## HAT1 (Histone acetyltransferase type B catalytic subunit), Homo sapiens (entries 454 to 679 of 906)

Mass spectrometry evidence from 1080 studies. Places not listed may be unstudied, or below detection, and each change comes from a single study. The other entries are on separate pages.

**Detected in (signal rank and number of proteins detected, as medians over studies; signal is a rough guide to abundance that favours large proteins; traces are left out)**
• CHLA-266 cells; #1500 of 2700 (1 study)
• lung endothelial cells; #2700 of 8500 (1 study)
• BT40 cells; #2000 of 4600 (1 study)
• pancreatic cancer cells; #2500 of 7000 (2 studies, 1900 to 3100)
• HK-2 cells (Homo sapiens with Severe acute respiratory syndrome coronavirus 2); #2000 of 4300 (1 study)
• SK-N-SH cells (Homo sapiens with Severe acute respiratory syndrome coronavirus 2); #2000 of 4600 (1 study)
• PANC-1 and stellate cell co-culture; #1400 of 2200 (1 study)
• MCF10A cells; #2400 of 6300 (7 studies, 1500 to 3700)
• keratinocytes; #1900 of 4000 (5 studies, 1300 to 2200)
• granulosa cells; #2200 of 5200 (2 studies, 2000 to 2300)
• skin tumor; #2400 of 6500 (1 study)
• Huh7 cells (Homo sapiens with SARS coronavirus); #2400 of 6500 (1 study)
• vertebra bone marrow; #2200 of 5400 (1 study)
• stratum corneum; #1800 of 3500 (1 study)
• colorectal tumor; #2200 of 5100 (4 studies, 1600 to 3800)
• iPSC-derived astrocytes (Homo sapiens with JC polyomavirus); #2600 of 7600 (1 study)
• induced regulatory T cells; #1800 of 3500 (1 study)
• bone marrow mesenchymal progenitor cells; #1800 of 3500 (1 study)
• renal proximal tubular epithelial cells; #2700 of 7500 (1 study)
• hepatic progenitor cells; #1800 of 3400 (1 study)
• urothelial cells; #2700 of 7500 (1 study)
• OMM2.3 cells; #1800 of 3300 (1 study)
• melanoma; #2700 of 7300 (3 studies, 840 to 3600)
• VL-17A cells; #2400 of 6100 (1 study)
• MEL202 R625G-DEG cells; #2800 of 7900 (1 study)
• BE(2)-C cells; #2300 of 5400 (2 studies, 1100 to 3500)
• SCC-25 cells; #1800 of 3300 (1 study)
• skin-derived mast cells; #2000 of 4100 (1 study)
• T2 cells; #2200 of 4700 (1 study)
• intestinal epithelial cell monolayers; #2400 of 5500 (1 study)
• HFF-1 cells (Homo sapiens with Monkeypox virus); #1800 of 3000 (1 study)
• HBLAK cells; #1600 of 2400 (1 study)
• placenta barrier model; #2700 of 7000 (1 study)
• SW1463 cells; #3000 of 8600 (1 study)
• HCCLM3 cells; #2500 of 5800 (1 study)
• BeWo b30 cells; #2100 of 4000 (1 study)
• urothelial cells (Homo sapiens with BK polyomavirus); #2800 of 7500 (1 study)
• NB1 cells; #3000 of 8300 (2 studies, 2800 to 3200)
• HLE-B3 cells; #2200 of 4600 (1 study)
• Huh7 cells (Homo sapiens with MERS coronavirus); #2700 of 6900 (1 study)
• chronic lymphocytic leukemia cells; #2100 of 4000 (2 studies, 2000 to 2200)
• dermal fibroblasts; #2600 of 6200 (4 studies, 1300 to 3800)
• OMM2.5 cells; #1900 of 3400 (1 study)
• iPSC-derived endothelial cells; #2700 of 6700 (1 study)
• SW480 and SW620 cells; #2000 of 3700 (1 study)
• AGS cells; #2400 of 5300 (3 studies, 2300 to 2600)
• induced neurons; #2700 of 6700 (4 studies, 2100 to 3700)
• myotubes; #2000 of 3500 (2 studies, 1300 to 2600)
• HCT-15 cells; #2600 of 5900 (2 studies, 930 to 4200)
• differentiated neurons; #1900 of 3200 (1 study)
• pancreatic cancer cell lines; #2000 of 3500 (1 study)
• liver endothelial cells; #3100 of 8400 (1 study)
• mesenchymal stem cells; #2800 of 6900 (2 studies, 2600 to 3100)
• cardiac organoids; #2400 of 5000 (2 studies, 2100 to 2700)
• cardiac microtissue; #2000 of 3300 (1 study)
• cortical organoids; #2400 of 4700 (2 studies, 1800 to 2900)
• endothelial colony forming cells; #3200 of 8300 (1 study)
• CuFi-5 cells; #2100 of 3700 (1 study)
• low-grade serous ovarian carcinoma cell lines; #2600 of 5500 (1 study)
• brain microvascular endothelial cells; #2500 of 4900 (5 studies, 1800 to 2800)
• lung tumor; #2600 of 5700 (4 studies, 1800 to 3900)
• ovarian tumor; #3000 of 7300 (3 studies, 2800 to 3100)
• SEM cells; #3200 of 8100 (1 study)
• pelvis; #2600 of 5400 (1 study)
• KM12SM cells; #2900 of 6700 (1 study)
• CD8+ T cell clones; #1900 of 2800 (1 study)
• intrahepatic cholangiocarcinoma cell lines; #1800 of 2700 (1 study)
• monocytes; #1900 of 3000 (3 studies, 1400 to 2700)
• kidney organoids; #2200 of 3800 (2 studies, 2000 to 2400)
• iPSC-derived myoblasts; #2700 of 5700 (1 study)
• colorectal cancer organoids; #2800 of 6300 (2 studies, 2500 to 3100)
• conventional CD4+ T cells; #2000 of 3000 (1 study)
• iPSC-derived neurons; #2900 of 6600 (5 studies, 1300 to 4800)
• organotypic epidermis; #2900 of 6700 (1 study)
• foreskin fibroblasts; #3000 of 7200 (1 study)
• cardiac endothelial cells; #3300 of 8400 (1 study)
• rectal cancer; #2300 of 4000 (1 study)
• DU145 cells; #2800 of 6200 (2 studies, 1600 to 4100)
• ARPE-19 cells; #2900 of 6600 (2 studies, 2800 to 3000)
• breast; #2800 of 5900 (1 study)
• NCI-H929 cells; #3300 of 8500 (1 study)
• kidney; #2900 of 6400 (1 study)
• internal thoracic artery endothelial cells; #2000 of 3000 (1 study)
• iPSC-derived macrophages; #3100 of 7200 (2 studies, 2900 to 3200)
• C3A cells; #2100 of 3400 (1 study)
• pelvis bone marrow; #2700 of 5500 (1 study)
• articular chondrocytes; #3100 of 7200 (1 study)
• head and neck squamous cell carcinoma tumor; #3500 of 9200 (1 study)
• UPMM3 cells; #2100 of 3200 (1 study)
• bronchial epithelial cells; #2500 of 4600 (2 studies, 2200 to 2900)
• SQ20B cells; #2100 of 3200 (1 study)
• LGG275 astrocytoma cells; #2700 of 5300 (1 study)
• CD4+CCR6+ T cells; #2700 of 5000 (1 study)
• fibroblasts (Homo sapiens with Murine respirovirus); #3300 of 7300 (1 study)
• 143B cells; #2600 of 4500 (1 study)
• iPSC-derived retinal pigment epithelium; #3300 of 7600 (1 study)
• jejunal mucosa; #3100 of 6400 (1 study)
• iPSC-derived astrocytes; #3200 of 6800 (4 studies, 2500 to 4600)
• monocyte-derived macrophages; #2900 of 5800 (4 studies, 2600 to 3000)
• MRC-5 cells; #2700 of 4700 (2 studies, 1900 to 3400)
• vertebra; #2900 of 5700 (1 study)
• blood outgrowth endothelial cells; #3500 of 8300 (1 study)
• skin; #2600 of 4500 (4 studies, 2300 to 3300)
• epidermis of skin equivalent; #2400 of 3700 (1 study)
• iPSC-derived neuronal cells; #3400 of 7600 (1 study)
• skin organoid epidermis; #3300 of 7100 (1 study)
• memory T cells; #2900 of 5500 (1 study)
• HPAF-II cells; #2400 of 3800 (2 studies, 1800 to 3100)
• iPSC-derived neural cells; #3600 of 8300 (1 study)
• colon mucosa; #2700 of 4600 (2 studies, 2500 to 2900)
• iPSC-derived midbrain dopaminergic neurons; #3300 of 6800 (2 studies, 2700 to 3900)
• KM12C cells; #3300 of 6800 (1 study)
• dermal lymphatic endothelial cells; #2700 of 4600 (1 study)
• microglia; #3400 of 7200 (1 study)
• esophagus; #3200 of 6000 (1 study)
• lung adenocarcinoma cells; #3400 of 7100 (2 studies, 2900 to 3900)
• HFFF2 cells (Homo sapiens with Human betaherpesvirus 5); #3400 of 6800 (1 study)
• OV231 cells; #3500 of 7200 (1 study)
• OKF6/TERT1 cells; #2700 of 4100 (1 study)
• Burkitt lymphoma tumor; #2900 of 4900 (1 study)
• primary hepatocytes; #3100 of 5400 (2 studies, 2800 to 3300)
• induced hepatocytes; #3200 of 5900 (1 study)
• bronchial epithelial cells (Homo sapiens with Severe acute respiratory syndrome coronavirus 2); #3100 of 5400 (1 study)
• MRC-5 cells (Homo sapiens with Simian adenovirus Y25 with Severe acute respiratory syndrome coronavirus 2); #3200 of 5900 (1 study)
• peripheral blood mononuclear cells; #3400 of 6300 (3 studies, 2100 to 3400)
• stem cell-derived islets; #2900 of 4700 (1 study)
• subcutaneous adipose tissue; #2700 of 3900 (1 study)
• gingival fibroblasts (Homo sapiens with Human alphaherpesvirus 1); #3200 of 5200 (1 study)
• bronchial epithelial cells (Homo sapiens with Severe acute respiratory syndrome-related coronavirus); #3300 of 5400 (1 study)
• testis; #3400 of 5700 (1 study)
• skull; #3200 of 5100 (1 study)
• naive T cells; #3300 of 5400 (1 study)
• adrenal gland; #3800 of 6900 (2 studies, 3600 to 4000)
• coronary artery endothelial cells; #3200 of 4700 (3 studies, 1500 to 3200)
• breast tumor; #3100 of 4600 (3 studies, 610 to 4000)
• KCNR cells; #4300 of 8700 (1 study)
• liver metastasis; #3900 of 7000 (1 study)
• colorectal adenoma; #3700 of 6300 (2 studies, 3300 to 4200)
• transplanted colon organoids; #3200 of 4700 (1 study)
• thoracic aorta; #3900 of 6800 (1 study)
• cancer-associated fibroblasts; #3900 of 6700 (2 studies, 3100 to 4700)
• MAST109 cells; #4500 of 8700 (1 study)
• Mast97 cells; #4500 of 8700 (1 study)
• D283 Med cells; #4700 of 9600 (1 study)
• blood neutrophils; #3400 of 5000 (1 study)
• colon goblet cells; #4000 of 6800 (1 study)
• HFFF-TERT fibroblasts (Homo sapiens with human cytomegalovirus); #3800 of 5800 (1 study)
• cultured adipocytes; #3800 of 6000 (1 study)
• hepatic stellate cells; #4000 of 6400 (1 study)
• MCF7 and T47D cells; #4400 of 7400 (1 study)
• bone marrow mesenchymal stromal cells; #3900 of 5800 (1 study)
• anterior lens capsule; #3800 of 5500 (1 study)
• myocardium; #4000 of 6000 (1 study)
• liver; #4100 of 6100 (3 studies, 2500 to 4800)
• pancreatic tumor; #4800 of 8200 (2 studies, 4500 to 5100)
• choroid plexus organoids; #4200 of 6300 (1 study)
• brain; #4200 of 6300 (1 study)
• kidney tubular epithelial cells; #5500 of 9200 (1 study)
• valve interstitial cells; #5100 of 7600 (1 study)
• iPSC-derived dopaminergic neurons; #6100 of 8800 (1 study)

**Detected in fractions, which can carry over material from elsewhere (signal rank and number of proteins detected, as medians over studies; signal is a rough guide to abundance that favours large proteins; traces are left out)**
• Huh7 cells, polysomes (Homo sapiens with Dengue virus); #91 of 880 (1 study)
• SU-DHL-5 cells, chromatin; #240 of 3400 (1 study)
• naive pluripotent stem cells, chromatin; #360 of 5600 (1 study)
• THP-1 cells, culture medium; #240 of 2000 (1 study)
• HEK293F cells, cytoplasm; #500 of 5700 (1 study)
• HEK293 cells, cytosol; #430 of 3500 (1 study)
• U937 cells, culture medium; #340 of 2100 (1 study)
• MM.1S cells, cell surface; #410 of 2900 (1 study)
• K562 cells, NP-40-soluble fraction; #570 of 5400 (1 study)
• IMR-90 cells, insoluble fraction; #690 of 7300 (1 study)
• HEK293F cells, cytosol; #440 of 2900 (1 study)
• HEK293F cells, nucleus; #640 of 5100 (1 study)
• C-33 A cells, cytoplasm; #450 of 2300 (1 study)
• MCF7 cells, extracellular vesicles; #520 of 2600 (1 study)
• T128 cells, cell surface; #540 of 2800 (1 study)
• HEK293T cells, FUS droplets; #500 of 2400 (1 study)
• BEAS-2B cells, cytoplasm; #700 of 3800 (1 study)
• MIHA cells, extracellular vesicles; #490 of 1800 (1 study)
• HEK293 cells, exported nanoparticle-condensate complexes; #590 of 2500 (1 study)
• MIA PaCa-2 cells, soluble fraction; #540 of 2000 (1 study)
• Huh7 cells, cytoplasm; #920 of 5700 (1 study)
• P493-6 cells, membranes; #640 of 2700 (1 study)
• U2OS cells, nucleus; #720 of 3100 (1 study)
• fibroblasts, cytosol (Homo sapiens with Murine respirovirus); #1000 of 5900 (1 study)
• Jurkat cells, extracellular vesicles; #860 of 4100 (2 studies, 570 to 1100)
• HCT116 cells, cytoplasm; #750 of 3000 (2 studies, 640 to 870)
• fibroblasts, cytosol; #1100 of 6100 (1 study)
• HEK293 cells, nucleoplasm; #990 of 4000 (1 study)
• IMR-90 cells, soluble fraction; #1400 of 7100 (1 study)
• SHEP21N cells, membranes; #960 of 3200 (1 study)
• HBEC34-KT cells, culture medium; #1200 of 5000 (1 study)
• kidney organoids, extracellular matrix; #1000 of 3500 (1 study)
• MDA-MB-231 cells, cytosol; #1100 of 4200 (1 study)
• kidney organoids, cellular fraction; #1100 of 4100 (1 study)
• HEK293 cells, soluble fraction; #1200 of 4300 (1 study)
• NB-EBC1 cells, plasma membrane; #1300 of 5000 (1 study)
• neuroblastoma xenograft, plasma membrane; #1300 of 4300 (1 study)
• fibroblasts, nucleus; #1800 of 6600 (1 study)

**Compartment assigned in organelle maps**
• cytosol; U2OS cells, Flp-In 293 cells, HEK293 cells, SGBS adipocytes, iNeurons, HaCaT cells, CFBE41o- cells, A549 cells
• nucleus; NCI-H1568 cells, NCI-H1975 cells, NCI-H2009 cells, SGBS preadipocytes, HCT116 cells

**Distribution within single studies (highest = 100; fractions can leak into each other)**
• MDA-MB-453 cells 100, MDA-MB-468 cells 79, BT-549 cells 70, HCC2157 cells 62, down to SUM185PE cells 53
• liver sinusoidal endothelial cells 100, Kupffer cells 39, hepatic stellate cells 11
• embryoid bodies 100, induced pluripotent stem cells 95, foreskin fibroblasts 53
• embryonic stem cells 100, embryoid bodies 94, foreskin fibroblasts 51
• embryonic stem cells 100, embryoid bodies 93, foreskin fibroblasts 48
• U-937 cells 100, THP-1 cells 68, SIG-M5 cells 57, OCI-AML2 cells 47, down to UT-7 cells 19
• SK-MEL-1 cells 100, SH-4 cells 90, RPMI-7951 cells 55, SK-MEL-3 cells 49, down to A375 cells 25
• KYSE-270 cells 100, COR-L24 cells 74, SU.86.86 cells 45, TT cells 33
• embryonic stem cells 100, 2102Ep cells 90
• Jurkat cells 100, HEK293T cells 80, CAL-33 cells 59, SK-N-AS cells 49
• HEK293T cells 100, HCT116 cells 76, U2OS cells 65, RPE1 cells 58
• A431 cells 100, Jurkat cells 95, K562 cells 91, LPS141 cells 72, down to NCI-H1975 cells 38
• MIA PaCa-2 cells 100, HPAC cells 64, PANC-1 cells 42, Panc 10.05 cells 12, down to AsPC-1 cells 5
• NCI-H23 cells culture medium 100, NCI-H1437 cells culture medium 67, NCI-H1975 cells culture medium 48
• fractions of neural stem cells: cytosol 100, whole 90, nucleus 32

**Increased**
• adrenocortical tumour vs normal adrenal tissue — adrenal gland tissue from children — 1.6-fold (n=32)
• Crohn's disease affected area vs control — ascending colon biopsies from pediatric patients — 1.6-fold (n=32)
• ulcerative colitis affected area vs control — ascending colon biopsies from pediatric patients — 1.8-fold (n=30)
• EBV infection (2 days) vs uninfected — primary B cells isolated from human peripheral blood and cultured — 1.6-fold (n=3)
• EBV infection (4 days) vs uninfected — primary B cells isolated from human peripheral blood and cultured — 3.3-fold (n=3)
• EBV infection (7 days) vs uninfected — primary B cells isolated from human peripheral blood and cultured — 3.4-fold (n=3)
• EBV infection (14 days) vs uninfected — primary B cells isolated from human peripheral blood and cultured — 2.8-fold (n=3)
• EBV infection (28 days) vs uninfected — primary B cells isolated from human peripheral blood and cultured — 2.6-fold (n=3)
• triple-negative breast tumor vs matched adjacent non-tumor tissue — surgically resected breast tissue from patients with triple-negative breast cancer — 3-fold (n=9)
• BT-549 triple-negative breast cancer cells vs non-tumorigenic MCF-10A cells — human BT-549 breast cancer cells vs human MCF-10A breast epithelial cells — 3.1-fold (n=9)
• 3D culture vs 2D culture — human C3A hepatocellular carcinoma cells — 1.7-fold (n=3)